**Sacm1l (Phosphatidylinositol-3-phosphatase SAC1) in Mus musculus [Q9EP69] (entries 1 to 227 of 454)**

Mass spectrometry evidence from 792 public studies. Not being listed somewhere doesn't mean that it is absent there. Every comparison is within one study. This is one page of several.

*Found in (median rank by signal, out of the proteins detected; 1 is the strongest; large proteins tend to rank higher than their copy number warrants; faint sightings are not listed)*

- nucleus pulposus | rank 210 of 4300 (1 study)
- ileum | rank 250 of 6100 (1 study)
- colon epithelium (Mus musculus with Citrobacter rodentium) | rank 340 of 6300 (1 study)
- distal colon | rank 380 of 6000 (1 study)
- proximal colon | rank 380 of 5900 (1 study)
- pancreatic islets | rank 410 of 5500 (7 studies, 230 to 700)
- gonadal adipose tissue | rank 480 of 6400 (1 study)
- thalamus | rank 570 of 8800 (1 study)
- gastric epithelial cells | rank 400 of 4400 (1 study)
- glomeruli | rank 610 of 9700 (1 study)
- lymph node fibroblastic reticular cells | rank 330 of 2800 (1 study)
- small intestine epithelium | rank 410 of 4200 (2 studies, 400 to 430)
- alveolar type 2 cells | rank 390 of 3700 (1 study)
- glomerular endothelial cells | rank 410 of 4000 (1 study)
- gonadal white adipocytes | rank 610 of 7600 (1 study)
- kidney glomerulus | rank 650 of 8800 (1 study)
- liver endothelial cells | rank 450 of 4100 (1 study)
- lacrimal gland | rank 280 of 1500 (1 study)
- MII oocytes | rank 540 of 5200 (3 studies, 510 to 750)
- subcutaneous white adipose tissue | rank 590 of 6100 (3 studies, 580 to 1600)
- MIN6 cells | rank 570 of 5600 (2 studies, 340 to 800)
- spinal cord neural stem cells | rank 560 of 5400 (1 study)
- late 2-cell embryo | rank 550 of 5200 (2 studies, 450 to 660)
- forebrain | rank 670 of 7600 (1 study)
- preosteoclasts | rank 580 of 5600 (1 study)
- mesangial cells | rank 480 of 3500 (1 study)
- Paneth cells (Mus musculus with Salmonella enterica) | rank 560 of 4600 (1 study)
- B16 cells | rank 620 of 5600 (1 study)
- circle of Willis | rank 530 of 4000 (1 study)
- reticulocytes | rank 370 of 2000 (1 study)
- late 1-cell embryo | rank 610 of 5200 (2 studies, 530 to 680)
- dorsal root ganglion | rank 770 of 7900 (3 studies, 360 to 930)
- splenic red pulp macrophages | rank 700 of 6400 (1 study)
- granulosa cells | rank 500 of 3200 (1 study)
- colon epithelial cells | rank 600 of 4700 (5 studies, 350 to 1900)
- large intestine | rank 750 of 7300 (1 study)
- osteoclasts | rank 520 of 3400 (1 study)
- cortical thymic epithelial cells | rank 480 of 2900 (1 study)
- GT1-7 cells | rank 540 of 3700 (1 study)
- Paneth cells | rank 600 of 4600 (1 study)
- colon (Mus musculus with Citrobacter rodentium) | rank 610 of 4700 (1 study)
- liver-recruited macrophages | rank 620 of 4600 (1 study)
- podocytes | rank 680 of 5500 (2 studies, 280 to 1100)
- cerebral microvessels | rank 440 of 2300 (1 study)
- pancreas | rank 650 of 4800 (4 studies, 380 to 890)
- brain endothelial cells | rank 620 of 4300 (5 studies, 440 to 1200)
- thoracic aorta | rank 850 of 7900 (1 study)
- kidney tubules | rank 750 of 6100 (2 studies, 660 to 840)
- subcutaneous adipose tissue | rank 780 of 6200 (2 studies, 470 to 1100)
- submandibular gland | rank 620 of 3900 (1 study)
- germinal vesicle oocytes | rank 620 of 3800 (2 studies, 520 to 730)
- visceral adipose tissue | rank 830 of 6300 (2 studies, 460 to 1200)
- ventral tegmental area | rank 600 of 3200 (1 study)
- brown adipose tissue | rank 650 of 3800 (12 studies, middle half 500 to 850)
- lung tumor | rank 750 of 5000 (2 studies, 580 to 910)
- thymus | rank 940 of 7800 (3 studies, 860 to 980)
- cortical astrocytes | rank 860 of 6500 (1 study)
- activated B cells | rank 940 of 7800 (2 studies, 780 to 1100)
- peritoneal mast cells | rank 740 of 4700 (1 study)
- bEnd.3 cells | rank 790 of 5300 (2 studies, 770 to 810)
- corpus callosum | rank 780 of 5100 (2 studies, 720 to 840)
- spinal cord macrophages | rank 990 of 8400 (1 study)
- intestinal epithelial cells | rank 930 of 7300 (1 study)
- activated CD4+ T cells | rank 740 of 4600 (2 studies, 720 to 760)
- NSC-34 cells | rank 870 of 6300 (1 study)
- lymph node T cells | rank 930 of 7000 (1 study)
- small intestine | rank 860 of 6000 (2 studies, 720 to 1000)
- B cells | rank 870 of 6000 (3 studies, 710 to 1500)
- diaphragm | rank 880 of 6100 (1 study)
- natural killer cells | rank 770 of 4600 (1 study)
- Y1 cells | rank 660 of 3400 (1 study)
- induced regulatory T cells | rank 700 of 3800 (1 study)
- fibroblasts | rank 930 of 6400 (2 studies, 660 to 1200)
- intestinal organoids | rank 790 of 4600 (3 studies, 380 to 1400)
- skeletal muscle fibers | rank 410 of 1200 (2 studies, 380 to 440)
- cancer-associated fibroblasts | rank 880 of 5500 (1 study)
- intestinal crypt (Paneth cell-enriched) | rank 380 of 1000 (1 study)
- stomach | rank 1000 of 7700 (3 studies, 510 to 1300)
- sperm | rank 800 of 4200 (3 studies, 280 to 940)
- aortic root | rank 610 of 2400 (1 study)
- jejunum | rank 830 of 4500 (4 studies, 620 to 1300)
- liver sinusoidal endothelial cells | rank 1000 of 6500 (1 study)
- macrophages | rank 920 of 5500 (2 studies, 820 to 1000)
- alveolar macrophages | rank 790 of 4000 (1 study)
- N9 microglia | rank 1000 of 6300 (1 study)
- EpH4 cells | rank 530 of 1800 (1 study)
- T cells | rank 900 of 5100 (4 studies, 580 to 1300)
- lung fibroblasts | rank 1100 of 7100 (1 study)
- pericytes | rank 910 of 5000 (1 study)
- Hoxb8-FL cells | rank 660 of 2600 (1 study)
- epididymal white adipose tissue | rank 900 of 4800 (5 studies, 330 to 1200)
- pulmonary artery smooth muscle cells | rank 610 of 2200 (1 study)
- skin fibroblasts | rank 950 of 5400 (1 study)
- B16-F10 cells | rank 1100 of 7400 (1 study)
- left atrium | rank 950 of 5300 (2 studies, 920 to 970)
- hypothalamus | rank 930 of 5000 (8 studies, middle half 790 to 1100)
- oocytes | rank 600 of 2000 (7 studies, 230 to 1000)
- cultured microglia | rank 1100 of 7000 (1 study)
- kidney | rank 900 of 4600 (27 studies, middle half 780 to 1100)
- microglia | rank 990 of 5600 (10 studies, middle half 870 to 1200)
- dorsal root ganglion macrophages | rank 570 of 1900 (1 study)
- spleen B cells | rank 1000 of 5900 (2 studies, 970 to 1100)
- adipose tissue | rank 1100 of 6500 (1 study)
- mixed forebrain culture | rank 770 of 3300 (1 study)
- right atrium | rank 1000 of 5500 (2 studies, 950 to 1000)
- reprogrammed hepatocytes | rank 830 of 3800 (1 study)
- hippocampal neurons | rank 1200 of 7300 (2 studies, 1100 to 1200)
- sublingual gland | rank 840 of 3900 (1 study)
- cardiac endothelial cells | rank 630 of 2100 (1 study)
- hepatocytes | rank 860 of 3900 (5 studies, 380 to 2600)
- astrocytes | rank 1100 of 6800 (2 studies, 810 to 1400)
- MH22a cells | rank 1100 of 6300 (1 study)
- TtT/GF cells | rank 610 of 2000 (1 study)
- liver | rank 960 of 4800 (88 studies, middle half 770 to 1200)
- bone marrow-derived dendritic cells (Mus musculus with Murine coronavirus) | rank 700 of 2600 (1 study)
- spermatocytes | rank 1200 of 7000 (1 study)
- intestinal smooth muscle | rank 430 of 960 (1 study)
- naive CD8+ T cells | rank 960 of 4700 (2 studies, 930 to 990)
- lung | rank 990 of 5000 (21 studies, middle half 560 to 1300)
- spinal cord | rank 800 of 3300 (5 studies, 580 to 1600)
- 4-cell embryo | rank 590 of 1700 (4 studies, 560 to 610)
- gastrocnemius muscle | rank 830 of 3400 (5 studies, 300 to 1300)
- bone marrow-derived macrophages | rank 1000 of 5100 (11 studies, middle half 900 to 1100)
- frontal cortex | rank 1100 of 5400 (2 studies, 480 to 1600)
- colon | rank 840 of 3400 (11 studies, middle half 760 to 1200)
- spleen | rank 1100 of 6300 (12 studies, middle half 700 to 1600)
- blood myeloid cells | rank 1100 of 6000 (1 study)
- intestinal villus | rank 470 of 1000 (1 study)
- neural retina | rank 1200 of 6200 (2 studies, 820 to 1500)
- back skin dermis | rank 640 of 1900 (1 study)
- sciatic nerve | rank 1200 of 6400 (5 studies, 440 to 1800)
- ML-1 cells | rank 1300 of 7000 (1 study)
- quadriceps muscle | rank 840 of 3100 (3 studies, 680 to 840)
- triceps brachii muscle | rank 670 of 2000 (1 study)
- blood basophils | rank 910 of 3700 (1 study)
- primary myoblasts | rank 1100 of 5000 (2 studies, 840 to 1300)
- AML12 cells | rank 970 of 4100 (3 studies, 930 to 1300)
- lung neutrophils | rank 960 of 4000 (2 studies, 760 to 1200)
- bone marrow-derived dendritic cells | rank 820 of 2900 (2 studies, 690 to 950)
- prefrontal cortex | rank 1100 of 5600 (4 studies, 980 to 1300)
- intestinal crypts | rank 940 of 3800 (2 studies, 380 to 1500)
- left ventricle | rank 1100 of 4800 (5 studies, 680 to 1500)
- brain | rank 1100 of 4700 (42 studies, middle half 770 to 1400)
- superior mesenteric artery | rank 760 of 2400 (1 study)
- Neuro-2a cells | rank 1300 of 6900 (3 studies, 1100 to 1700)
- embryonic fibroblasts | rank 1100 of 4800 (26 studies, middle half 830 to 1300)
- peritoneal macrophages | rank 1300 of 6800 (1 study)
- embryo | rank 1100 of 5400 (2 studies, 840 to 1500)
- hematopoietic progenitor cells | rank 1300 of 6600 (1 study)
- lineage-negative bone marrow cells | rank 990 of 4000 (1 study)
- 2-cell embryo | rank 680 of 1800 (2 studies, 660 to 690)
- right ventricle | rank 1100 of 4900 (3 studies, 1000 to 1200)
- pancreatic cancer organoids | rank 1100 of 5100 (1 study)
- cortex | rank 1000 of 4200 (3 studies, 1000 to 1100)
- rectus femoris muscle | rank 830 of 2700 (1 study)
- inhibitory forebrain neurons | rank 980 of 3800 (1 study)
- Th17 cells | rank 1100 of 4600 (2 studies, 1000 to 1200)
- calvarial osteoblasts | rank 1100 of 4800 (1 study)
- heart left ventricle | rank 1000 of 4200 (5 studies, 580 to 1500)
- IMG microglial cells | rank 1400 of 7700 (2 studies, 1200 to 1700)
- naive CD4+ T cells | rank 1000 of 3800 (3 studies, 440 to 1100)
- muscle | rank 960 of 3500 (2 studies, 670 to 1200)
- 1-cell embryo | rank 730 of 2000 (2 studies, 720 to 730)
- spinal cord stem cell cultures | rank 1100 of 4900 (1 study)
- Hoxb8-derived macrophages | rank 1100 of 4300 (1 study)
- RAW264.7 cells | rank 1200 of 5100 (4 studies, 1100 to 1500)
- small mesenteric artery | rank 540 of 1100 (1 study)
- Th2 cells | rank 1400 of 7200 (2 studies, 760 to 2000)
- nucleus accumbens | rank 1000 of 3600 (2 studies, 920 to 1100)
- LM3 cells | rank 1300 of 5800 (1 study)
- intestine | rank 1300 of 6000 (4 studies, 790 to 2700)
- cardiac outflow tract | rank 1300 of 6200 (1 study)
- marginal zone B cells | rank 1200 of 4900 (1 study)
- bone marrow neutrophils | rank 1100 of 4000 (3 studies, 850 to 1300)
- primary neurons | rank 1600 of 9200 (1 study)
- cecum | rank 1100 of 4200 (1 study)
- splenic marginal zone B cells | rank 1200 of 4900 (1 study)
- LLC cells | rank 1200 of 5500 (1 study)
- embryo head | rank 1400 of 7400 (1 study)
- 8-cell embryo | rank 730 of 1900 (4 studies, 600 to 1000)
- brainstem | rank 1200 of 5000 (2 studies)
- cytotoxic T cells | rank 1400 of 6600 (5 studies, 1000 to 1700)
- tenocytes | rank 1300 of 6200 (1 study)
- activated splenocytes | rank 1200 of 5000 (1 study)
- ear dermis | rank 750 of 2000 (1 study)
- bone marrow | rank 1100 of 4400 (4 studies, 860 to 2000)
- forebrain excitatory neurons | rank 1200 of 4700 (1 study)
- metaphase II oocytes | rank 690 of 1600 (1 study)
- CD4+ T cells | rank 1400 of 6600 (8 studies, middle half 1100 to 1800)
- CD8+ T cells | rank 1400 of 6500 (14 studies, middle half 1100 to 1600)
- cortical neurons | rank 1300 of 5200 (8 studies, middle half 1200 to 1400)
- paw skin | rank 1500 of 6900 (2 studies, 1400 to 1500)
- Purkinje cells | rank 910 of 2600 (1 study)
- heart | rank 1100 of 3700 (31 studies, middle half 880 to 1300)
- cerebral cortex | rank 1200 of 4800 (14 studies, middle half 1000 to 1600)
- peritoneal exudate cells | rank 1200 of 4700 (1 study)
- cortico-hippocampal neurons | rank 1100 of 3800 (1 study)
- BV-2 cells | rank 1400 of 6000 (5 studies, 1300 to 1700)
- mini-oocytes | rank 1400 of 6000 (1 study)
- bone marrow monocytes | rank 1200 of 4100 (1 study)
- cerebellum | rank 1100 of 3600 (11 studies, middle half 910 to 1300)
- ovary | rank 1500 of 6900 (2 studies, 750 to 2300)
- skin | rank 1400 of 5400 (2 studies, 1300 to 1400)
- skeletal muscle | rank 1100 of 3500 (14 studies, middle half 910 to 1500)
- medial prefrontal cortex | rank 910 of 2400 (1 study)
- hippocampus | rank 1200 of 4300 (42 studies, middle half 1000 to 1500)
- mast cells | rank 1500 of 6600 (1 study)
- MutuDC cells | rank 1500 of 6400 (1 study)
- soleus muscle | rank 1300 of 4500 (6 studies, 1100 to 1500)
- MEF cells | rank 1400 of 5100 (1 study)
- synovial fluid cells | rank 1100 of 3100 (1 study)
- midbrain | rank 1400 of 5100 (1 study)
- gonadal white adipose tissue | rank 630 of 1000 (1 study)
- J774A.1 cells | rank 1500 of 5900 (1 study)
- NCU10K cells | rank 1200 of 3600 (1 study)
- bone marrow-derived macrophages (Mus musculus with Mycobacterium avium) | rank 910 of 2100 (1 study)
- small cell lung cancer cells | rank 1500 of 5700 (1 study)
- heart infarct border zone | rank 1100 of 2900 (1 study)
- cortical neurons (Mus musculus with West Nile virus) | rank 1400 of 4800 (1 study)
- full-grown oocytes | rank 1200 of 3200 (2 studies, 960 to 1300)
- retina | rank 1300 of 3800 (14 studies, middle half 880 to 1500)
- striatum | rank 1500 of 5100 (9 studies, middle half 1100 to 1600)
- cardiomyocytes | rank 880 of 1800 (3 studies, 840 to 1200)
- C2C12 myotubes | rank 1300 of 3700 (4 studies, 550 to 2300)
- pancreatic cancer cells | rank 1800 of 7100 (1 study)
- aorta | rank 1300 of 3600 (5 studies, 610 to 1400)
- morula | rank 1200 of 3300 (3 studies, 900 to 1500)